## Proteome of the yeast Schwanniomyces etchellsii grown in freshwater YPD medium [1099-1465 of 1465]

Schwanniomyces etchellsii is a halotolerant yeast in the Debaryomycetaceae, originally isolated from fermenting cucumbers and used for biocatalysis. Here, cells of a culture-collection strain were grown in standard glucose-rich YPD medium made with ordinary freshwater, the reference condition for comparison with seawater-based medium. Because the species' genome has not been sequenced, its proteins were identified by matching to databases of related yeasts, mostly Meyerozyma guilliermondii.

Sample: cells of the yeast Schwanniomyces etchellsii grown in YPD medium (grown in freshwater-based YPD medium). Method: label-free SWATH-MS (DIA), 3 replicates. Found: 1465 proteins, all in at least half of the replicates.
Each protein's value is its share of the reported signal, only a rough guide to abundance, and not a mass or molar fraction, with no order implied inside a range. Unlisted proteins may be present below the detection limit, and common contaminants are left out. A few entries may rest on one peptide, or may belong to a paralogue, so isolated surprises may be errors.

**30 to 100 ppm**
- A1Q2_07596 (Tr-type G domain-containing protein) from Trichosporon asahii
- AACERI_AaceriAFR142C (AaceriAFR142Cp) from Ashbya aceri
- AWRI1499_3781 (Protein transport protein sec24) from Brettanomyces bruxellensis
- BN7_1620 (Superoxide dismutase) from Wickerhamomyces ciferrii
- Cd36_40330 (ATP synthase subunit beta) from Candida dubliniensis
- CFD1 (Cytosolic Fe-S cluster assembly factor CFD1)
- CLUG_03088 (Protein phosphatase PP2A regulatory subunit B) from Clavispora lusitaniae
- CLUG_05213 (Cytochrome c oxidase subunit) from Clavispora lusitaniae
- CTRG_02678 (Elongation factor 3) from Candida tropicalis
- CTRG_04686 (Homocitrate synthase, mitochondrial) from Candida tropicalis
- DEHA2B14344g (DEHA2B14344p) from Debaryomyces hansenii
- DEHA2G13508g (DEHA2G13508p) from Debaryomyces hansenii
- DEHA2G23914g (DEHA2G23914p) from Debaryomyces hansenii
- DEHA2G24530g (DEHA2G24530p) from Debaryomyces hansenii
- G210_3740 (ATP-dependent RNA helicase ded1) from Candida maltosa
- G210_5608 (Adenylosuccinate synthetase) from Candida maltosa
- GFA1 (Glucoseamine-6-phosphate synthase) from Scheffersomyces stipitis
- KLTH0F05654g (40S ribosomal protein S21) from Lachancea thermotolerans
- MEF1 (Elongation factor G, mitochondrial) from Candida tenuis
- MVD1 (Diphosphomevalonate decarboxylase) from Candida albicans
- PGUG_00035 (Aamy domain-containing protein)
- PGUG_00067 (DNA polymerase)
- PGUG_00125 (J domain-containing protein)
- PGUG_00328 (S4 RNA-binding domain-containing protein)
- PGUG_00368 (M7GpppX diphosphatase)
- PGUG_00376 (NUC173 domain-containing protein)
- PGUG_00409 (DNA-directed RNA polymerase subunit beta)
- PGUG_00472 (Mitochondrial thiamine pyrophosphate carrier 1)
- PGUG_00476 (Chorismate mutase)
- PGUG_00518 (MHD domain-containing protein)
- PGUG_00546 (DAHP_synth_1 domain-containing protein)
- PGUG_00554 (Glycogenin glucosyltransferase)
- PGUG_00569 (CULLIN_2 domain-containing protein)
- PGUG_00591 (Nucleolar GTP-binding protein 1)
- PGUG_00624 (Translocation protein SEC66)
- PGUG_00641 (Sod_Fe_C domain-containing protein)
- PGUG_00772 (Uncharacterized protein)
- PGUG_00775 (PCI domain-containing protein)
- PGUG_00784 (PHB domain-containing protein)
- PGUG_00951 (Ribulose-phosphate 3-epimerase)
- PGUG_00963 (Lyase_1 domain-containing protein)
- PGUG_00988 (Oxysterol-binding protein)
- PGUG_01055 (DNA damage-inducible protein 1)
- PGUG_01058 (AMP_N domain-containing protein)
- PGUG_01169 (eIF2A domain-containing protein)
- PGUG_01249 (NAD(P)-bd_dom domain-containing protein)
- PGUG_01256 (acetyl-CoA C-acyltransferase)
- PGUG_01261 (Enoyl reductase (ER) domain-containing protein)
- PGUG_01297 (Protein kinase domain-containing protein)
- PGUG_01319 (dolichyl-phosphate-mannose--protein mannosyltransferase)
- PGUG_01419 (TIP120 domain-containing protein)
- PGUG_01424 (Ceramide very long chain fatty acid hydroxylase)
- PGUG_01435 (Uncharacterized protein)
- PGUG_01437 (Ras-related protein SEC4)
- PGUG_01457 (Mitochondrial import inner membrane translocase subunit TIM17)
- PGUG_01497 (Porphobilinogen deaminase)
- PGUG_01535 (MHD domain-containing protein)
- PGUG_01543 (LYC1 C-terminal domain-containing protein)
- PGUG_01572 (Nucleoporin NUP170)
- PGUG_01637 (N-acetyltransferase domain-containing protein)
- PGUG_01671 (PPM-type phosphatase domain-containing protein)
- PGUG_01680 (FAD-binding PCMH-type domain-containing protein)
- PGUG_01682 (Large ribosomal subunit protein uL14m)
- PGUG_01692 (Uncharacterized protein)
- PGUG_01784 (Nuclear transport factor 2)
- PGUG_01796 (Uncharacterized protein)
- PGUG_01825 (GH16 domain-containing protein)
- PGUG_01828 (MARVEL domain-containing protein)
- PGUG_01900 (Uncharacterized protein)
- PGUG_01921 (SEC7 domain-containing protein)
- PGUG_01930 (Small ribosomal subunit protein uS13m)
- PGUG_01937 (Bms1-type G domain-containing protein)
- PGUG_01939 (SYO1-like TPR repeats domain-containing protein)
- PGUG_01988 (Histone chaperone ASF1)
- PGUG_02004 (Aa_trans domain-containing protein)
- PGUG_02102 (UBX domain-containing protein 1)
- PGUG_02109 (SEC7 domain-containing protein)
- PGUG_02114 (SAP domain-containing protein)
- PGUG_02117 (Aminopeptidase)
- PGUG_02171 (GPI transamidase component GPI17)
- PGUG_02179 (Gal_mutarotas_2 domain-containing protein)
- PGUG_02200 (t-SNARE coiled-coil homology domain-containing protein)
- PGUG_02253 (ER-derived vesicles protein ERV14)
- PGUG_02268 (Signal recognition particle subunit SRP68)
- PGUG_02306 (DNA_MISMATCH_REPAIR_2 domain-containing protein)
- PGUG_02319 (WD_REPEATS_REGION domain-containing protein)
- PGUG_02323 (Dolichyl-diphosphooligosaccharide--protein glycosyltransferase subunit WBP1)
- PGUG_02362 (Alkaline phosphatase)
- PGUG_02406 (M20_dimer domain-containing protein)
- PGUG_02479 (Cation-transporting ATPase)
- PGUG_02517 (Rhodanese domain-containing protein)
- PGUG_02543 (SPX domain-containing protein)
- PGUG_02556 (Mitochondrial import inner membrane translocase subunit TIM16)
- PGUG_02584 (F-actin-capping protein subunit beta)
- PGUG_02622 (U3 small nucleolar RNA-associated protein 8)
- PGUG_02660 (AP complex subunit beta)
- PGUG_02664 (Alpha-1,6-mannosyltransferase)
- PGUG_02689 (PNP_UDP_1 domain-containing protein)
- PGUG_02807 (Glyco_trans_2-like domain-containing protein)
- PGUG_02843 (Adenylate kinase isoenzyme 6 homolog)
- PGUG_02877 (Nop domain-containing protein)
- PGUG_02915 (Protein arginine N-methyltransferase SFM1)
- PGUG_02924 (RHO1 GDP-GTP exchange protein 2)
- PGUG_02954 (Vacuolar protein sorting-associated protein 17)
- PGUG_02986 (PLCXc domain-containing protein)
- PGUG_03103 (DNA_pol_E_B domain-containing protein)
- PGUG_03138 (Importin N-terminal domain-containing protein)
- PGUG_03173 (Aminopeptidase)
- PGUG_03194 (DUF4149 domain-containing protein)
- PGUG_03207 (Transmembrane 9 superfamily member)
- PGUG_03224 (GIT Spa2 homology (SHD) domain-containing protein)
- PGUG_03368 (TruB_N domain-containing protein)
- PGUG_03384 (Endoplasmic reticulum-Golgi intermediate compartment protein)
- PGUG_03508 (Nucleoporin GLE2)
- PGUG_03519 (Delta(24(24(1)))-sterol reductase)
- PGUG_03602 (Uncharacterized protein)
- PGUG_03622 (RRM domain-containing protein)
- PGUG_03644 (Mon2_C domain-containing protein)
- PGUG_03668 (Midasin)
- PGUG_03828 (Protein transport protein SEC22)
- PGUG_03865 (DNA replication licensing factor MCM6)
- PGUG_04017 (NTF2 domain-containing protein)
- PGUG_04070 (Cytochrome c oxidase assembly protein COX11, mitochondrial)
- PGUG_04103 (Elongator complex protein 2)
- PGUG_04161 (37S ribosomal protein S12, mitochondrial)
- PGUG_04162 (Arp2/3 complex 34 kDa subunit)
- PGUG_04166 (CDP-diacylglycerol--inositol 3-phosphatidyltransferase)
- PGUG_04273 (Uncharacterized protein)
- PGUG_04278 (3-isopropylmalate dehydrogenase)
- PGUG_04281 (RRM domain-containing protein)
- PGUG_04294 (Centromere/microtubule-binding protein CBF5)
- PGUG_04318 (Translocation protein SEC62)
- PGUG_04352 (Protein SLY1)
- PGUG_04387 (Non-specific serine/threonine protein kinase)
- PGUG_04403 (W2 domain-containing protein)
- PGUG_04409 (DAO domain-containing protein)
- PGUG_04433 (YCII domain-containing protein)
- PGUG_04580 (CPSF_A domain-containing protein)
- PGUG_04603 (Pyr_redox_2 domain-containing protein)
- PGUG_04740 (60S acidic ribosomal protein P1-A)
- PGUG_04752 (CHCH domain-containing protein)
- PGUG_04807 (Phosphoglycerate mutase)
- PGUG_04857 (Shr3 amino acid permease chaperone)
- PGUG_04888 (Glyco_hydro_114 domain-containing protein)
- PGUG_04938 (Glutamine-dependent NAD(+) synthetase)
- PGUG_04986 (CMP/dCMP-type deaminase domain-containing protein)
- PGUG_05040 (SED5-binding protein 3)
- PGUG_05066 (3beta-hydroxysteroid 3-dehydrogenase)
- PGUG_05092 (SRP9-21 domain-containing protein)
- PGUG_05209 (Vacuolar protein-sorting-associated protein 24)
- PGUG_05212 (Phenylalanine--tRNA ligase, mitochondrial)
- PGUG_05262 (Proteasome activator BLM10)
- PGUG_05312 (Uncharacterized protein)
- PGUG_05333 (Thymidylate synthase)
- PGUG_05359 (SRP72 domain-containing protein)
- PGUG_05419 (Vacuolar protein sorting-associated protein 4)
- PGUG_05469 (Vps5 domain-containing protein)
- PGUG_05477 (UBX domain-containing protein)
- PGUG_05535 (Tetrapyrrole methylase domain-containing protein)
- PGUG_05582 (Thioesterase domain-containing protein)
- PGUG_05602 (Lipoyl-binding domain-containing protein)
- PGUG_05644 (AAA domain-containing protein)
- PGUG_05697 (UBIQUITIN_CONJUGAT_2 domain-containing protein)
- PGUG_05728 (Sm domain-containing protein)
- PGUG_05737 (HDAC_interact domain-containing protein)
- PGUG_05778 (Alpha-1,3/1,6-mannosyltransferase ALG2)
- PGUG_05804 (AB hydrolase-1 domain-containing protein)
- PGUG_05861 (Protein kinase domain-containing protein)
- PGUG_05873 (3Beta_HSD domain-containing protein)
- PGUG_05887 (Tr-type G domain-containing protein)
- PGUG_05891 (AA_permease domain-containing protein)
- PGUG_05905 (Peptidase S8/S53 domain-containing protein)
- Piso0_000858 (Piso0_000858 protein) from Pichia sorbitophila
- Piso0_001762 (Piso0_001762 protein) from Pichia sorbitophila
- Piso0_002019 (Piso0_002019 protein) from Pichia sorbitophila
- Piso0_002789 (Piso0_002789 protein) from Pichia sorbitophila
- Piso0_003385 (Eukaryotic translation initiation factor 3 subunit C) from Pichia sorbitophila
- Piso0_003990 (Piso0_003990 protein) from Pichia sorbitophila
- Piso0_004097 (Nascent polypeptide-associated complex subunit beta) from Pichia sorbitophila
- Piso0_005174 (Piso0_005174 protein) from Pichia sorbitophila
- WICANDRAFT_28207 (Fructose-bisphosphate aldolase) from Wickerhamomyces anomalus
- ZPAR0O02400_A (ATP synthase subunit alpha) from Zygosaccharomyces parabailii

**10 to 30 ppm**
- A0A0F7SN15 (Peptidylprolyl isomerase) from Phaffia rhodozyma
- AO440_001860 (60S ribosomal protein L7) from Candida glabrata
- AWRI3580_g1728 (Adenylosuccinate synthetase) from Hanseniaspora uvarum
- B9J08_002501 (Very-long-chain 3-oxoacyl-CoA reductase) from Candidozyma auris
- B9J08_003544 (Tricarboxylate transport protein) from Candidozyma auris
- BNA4 (Kynurenine 3-monooxygenase)
- CAJCM15448_18510 (Uncharacterized protein) from Candida auris
- CAJCM15448_52030 (Uncharacterized protein) from Candida auris
- CANTEDRAFT_132412 (Ribosomal protein L10) from Candida tenuis
- CANTEDRAFT_94383 (Superoxide dismutase) from Candida tenuis
- CLUG_03897 (Enolase 1) from Clavispora lusitaniae
- COQ5 (2-methoxy-6-polyprenyl-1,4-benzoquinol methylase, mitochondrial)
- CORT_0E05450 (Non-specific serine/threonine protein kinase) from Candida orthopsilosis
- CTRG_05091 (Protein FAM96B) from Candida tropicalis
- DEHA2A13618g (DNA-directed RNA polymerase subunit) from Debaryomyces hansenii
- DEHA2C06490g (GTP-binding protein RHO3) from Debaryomyces hansenii
- DEHA2C16236g (V-type proton ATPase subunit F) from Debaryomyces hansenii
- DEHA2D04664g (DEHA2D04664p) from Debaryomyces hansenii
- DEHA2G18524g (Complex III subunit 9) from Debaryomyces hansenii
- EFM7 (Protein N-terminal and lysine N-methyltransferase EFM7)
- FUM2 (Fumarase converts fumaric acid to L-malic acid in the TCA cycle) from Scheffersomyces stipitis
- G210_2640 (Calmodulin) from Candida maltosa
- JCM33374_g2616 (Uncharacterized protein) from Metschnikowia sp. JCM 33374
- KAE1 (tRNA N6-adenosine threonylcarbamoyltransferase)
- MDE1 (Methylthioribulose-1-phosphate dehydratase) from Candida orthopsilosis
- MED16 (Mediator of RNA polymerase II transcription subunit 16)
- NOP7 (Pescadillo homolog) from Cyberlindnera jadinii
- PGUG_00080 (Beta_elim_lyase domain-containing protein)
- PGUG_00142 (Methylenetetrahydrofolate dehydrogenase [NAD(+)])
- PGUG_00165 (CFEM domain-containing protein)
- PGUG_00188 (Aminotran_1_2 domain-containing protein)
- PGUG_00222 (MoCF_biosynth domain-containing protein)
- PGUG_00354 (Meiotically up-regulated gene 157 protein)
- PGUG_00419 (Aldedh domain-containing protein)
- PGUG_00446 (cAMP-dependent protein kinase type 2)
- PGUG_00469 (Uncharacterized protein)
- PGUG_00534 (Small ribosomal subunit protein mS33)
- PGUG_00573 (Glycosidase)
- PGUG_00623 (Uncharacterized protein)
- PGUG_00665 (NADH dehydrogenase [ubiquinone] 1 alpha subcomplex subunit)
- PGUG_00669 (Guanine nucleotide-binding protein alpha-2 subunit)
- PGUG_00701 (Spliceosomal protein DIB1)
- PGUG_00758 (Protein ILM1)
- PGUG_00765 (54S ribosomal protein L27, mitochondrial)
- PGUG_00876 (CID domain-containing protein)
- PGUG_00896 (Protein SUR7)
- PGUG_01063 (WD_REPEATS_REGION domain-containing protein)
- PGUG_01073 (Receptor L-domain domain-containing protein)
- PGUG_01229 (Nucleoporin)
- PGUG_01332 (DHHA2 domain-containing protein)
- PGUG_01344 (FSH1 domain-containing protein)
- PGUG_01427 (Signal recognition particle SEC65 subunit)
- PGUG_01460 (RPOL4c domain-containing protein)
- PGUG_01478 (HMG box domain-containing protein)
- PGUG_01532 (6PF2K domain-containing protein)
- PGUG_01617 (PPM-type phosphatase domain-containing protein)
- PGUG_01645 (AB hydrolase-1 domain-containing protein)
- PGUG_01762 (PigN domain-containing protein)
- PGUG_01763 (Glutamine amidotransferase type-1 domain-containing protein)
- PGUG_01773 (Uncharacterized protein)
- PGUG_01816 (AMP_N domain-containing protein)
- PGUG_01862 (PKS_ER domain-containing protein)
- PGUG_01878 (TMEM14-domain-containing protein)
- PGUG_01966 (Mitochondrial thiamine pyrophosphate carrier 1)
- PGUG_02107 (DCB domain-containing protein)
- PGUG_02174 (Inositol hexakisphosphate and diphosphoinositol-pentakisphosphate kinase)
- PGUG_02180 (E3 ubiquitin protein ligase)
- PGUG_02276 (DNA helicase)
- PGUG_02337 (Structural maintenance of chromosomes protein)
- PGUG_02380 (U-box domain-containing protein)
- PGUG_02416 (ABC1 atypical kinase-like domain-containing protein)
- PGUG_02417 (Aldedh domain-containing protein)
- PGUG_02428 (TYR_PHOSPHATASE_2 domain-containing protein)
- PGUG_02562 (Hexaprenyl pyrophosphate synthase, mitochondrial)
- PGUG_02609 (Metallophos domain-containing protein)
- PGUG_02645 (Translation machinery-associated protein 7)
- PGUG_02686 (Casein kinase II subunit beta)
- PGUG_02717 (Ubiquitin carboxyl-terminal hydrolase)
- PGUG_02728 (Cation_ATPase_N domain-containing protein)
- PGUG_02782 (HIT domain-containing protein)
- PGUG_02870 (Succinate dehydrogenase assembly factor 3)
- PGUG_02884 (YL1_C domain-containing protein)
- PGUG_02923 (Elongation of fatty acids protein)
- PGUG_02956 (t-SNARE coiled-coil homology domain-containing protein)
- PGUG_02998 (Uncharacterized protein)
- PGUG_03059 (Eukaryotic translation initiation factor 4E)
- PGUG_03099 (Anoctamin transmembrane domain-containing protein)
- PGUG_03162 (UV excision repair protein RAD23)
- PGUG_03257 (Dipeptidyl aminopeptidase B)
- PGUG_03341 (37S ribosomal protein mrp10, mitochondrial)
- PGUG_03402 (Poly(A) polymerase)
- PGUG_03439 (Mitochondrial thiamine pyrophosphate carrier 1)
- PGUG_03453 (Actin patches distal protein 1)
- PGUG_03472 (1-phosphatidylinositol 4-kinase)
- PGUG_03495 (NMO domain-containing protein)
- PGUG_03501 (RNA polymerase-associated protein CTR9)
- PGUG_03553 (Uncharacterized protein)
- PGUG_03572 (FCP1 homology domain-containing protein)
- PGUG_03600 (Peptidyl-prolyl cis-trans isomerase)
- PGUG_03624 (Uncharacterized protein)
- PGUG_03654 (Aldo_ket_red domain-containing protein)
- PGUG_03708 (FUN14)
- PGUG_03723 (P/Homo B domain-containing protein)
- PGUG_03790 (ABC transporter domain-containing protein)
- PGUG_03800 (ADF-H domain-containing protein)
- PGUG_03813 (Copper transport protein)
- PGUG_03851 (HTH myb-type domain-containing protein)
- PGUG_03989 (Proteasome subunit beta)
- PGUG_04037 (Nup188_C domain-containing protein)
- PGUG_04065 (Iron-sulfur cluster assembly protein)
- PGUG_04088 (Protein SDA1)
- PGUG_04111 (SGL domain-containing protein)
- PGUG_04130 (Non-specific serine/threonine protein kinase)
- PGUG_04180 (DUF3453 domain-containing protein)
- PGUG_04182 (Uncharacterized protein)
- PGUG_04196 (FATC domain-containing protein)
- PGUG_04241 (DnaJ-related protein SCJ1)
- PGUG_04260 (Dilute domain-containing protein)
- PGUG_04289 (Uncharacterized protein)
- PGUG_04305 (Leo1-like protein)
- PGUG_04354 (GPN-loop GTPase 3)
- PGUG_04383 (Protein kinase C)
- PGUG_04430 (Ubiquitin-activating enzyme E1-like)
- PGUG_04562 (Gamma-glutamyltransferase)
- PGUG_04574 (Uncharacterized protein)
- PGUG_04592 (Copper transport protein)
- PGUG_04611 (Coenzyme Q-binding protein COQ10 START domain-containing protein)
- PGUG_04648 (MTHFR SAM-binding regulatory domain-containing protein)
- PGUG_04711 (FK506-binding protein)
- PGUG_04776 (ABC transporter domain-containing protein)
- PGUG_04820 (Chorein N-terminal domain-containing protein)
- PGUG_04830 (Mannosyl-oligosaccharide glucosidase)
- PGUG_04910 (M16C_associated domain-containing protein)
- PGUG_05011 (Glycerol uptake protein 1)
- PGUG_05028 (Nsp1_C domain-containing protein)
- PGUG_05030 (Delta-aminolevulinic acid dehydratase)
- PGUG_05043 (Uncharacterized protein)
- PGUG_05242 (SurE domain-containing protein)
- PGUG_05248 (Transcription initiation factor IIA subunit 2)
- PGUG_05249 (Nucleoporin Nup120/160 beta-propeller domain-containing protein)
- PGUG_05316 (RPOLD domain-containing protein)
- PGUG_05319 (Terpene cyclase/mutase family member)
- PGUG_05487 (Mcl1_mid domain-containing protein)
- PGUG_05531 (CUE domain-containing protein)
- PGUG_05557 (2-dehydropantoate 2-reductase)
- PGUG_05628 (Argininosuccinate lyase)
- PGUG_05638 (Mitochondrial presequence protease)
- PGUG_05640 (Cerevisin)
- PGUG_05656 (ADH_N domain-containing protein)
- PGUG_05833 (TauD domain-containing protein)
- PGUG_05885 (IPO4/5-like TPR repeats domain-containing protein)
- PGUG_05897 (Aldo_ket_red domain-containing protein)
- Piso0_003344 (Citrate synthase) from Pichia sorbitophila
- Piso0_004636 (Piso0_004636 protein) from Pichia sorbitophila
- RBK1 (Ribokinase)
- SOCG_02544 (6-phosphogluconate dehydrogenase, decarboxylating) from Schizosaccharomyces octosporus
- WICANDRAFT_60525 (RNA helicase) from Wickerhamomyces anomalus

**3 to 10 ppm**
- ADK2 (GTP:AMP phosphotransferase, mitochondrial)
- PGUG_00434 (Serine/threonine-protein kinase TOR)
- PGUG_00445 (DNA-directed RNA polymerase subunit)
- PGUG_00704 (MFS domain-containing protein)
- PGUG_00868 (Nuclear pore complex protein Nup85)
- PGUG_01049 (Mitochondrial aspartate-glutamate transporter AGC1)
- PGUG_01649 (Uncharacterized protein)
- PGUG_01890 (HD domain-containing protein)
- PGUG_01970 (AMPKBI domain-containing protein)
- PGUG_02426 (PseudoU_synth_1 domain-containing protein)
- PGUG_02429 (Chromosome transmission fidelity protein 8)
- PGUG_02668 (Protein PAR32)
- PGUG_02675 (Importin N-terminal domain-containing protein)
- PGUG_02981 (Uncharacterized protein)
- PGUG_03045 (SRP54 domain-containing protein)
- PGUG_03703 (Actin cytoskeleton-regulatory complex protein SLA1)
- PGUG_03812 (Sec8_exocyst domain-containing protein)
- PGUG_04157 (RHO GTPase-activating protein RGD1)
- PGUG_04171 (Elongator complex protein 1)
- PGUG_04358 (Dephospho-CoA kinase)
- PGUG_04864 (Large ribosomal subunit protein uL11m)
- PGUG_05203 (PMSR domain-containing protein)
- PGUG_05243 (CUE domain-containing protein)
- PGUG_05407 (Putative_PNPOx domain-containing protein)
- PGUG_05429 (CAP-Gly domain-containing protein)
- PGUG_05696 (Uncharacterized protein)
- RIA1 (Ribosome assembly protein 1) from Candida albicans

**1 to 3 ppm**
- Piso0_002792 (Piso0_002792 protein)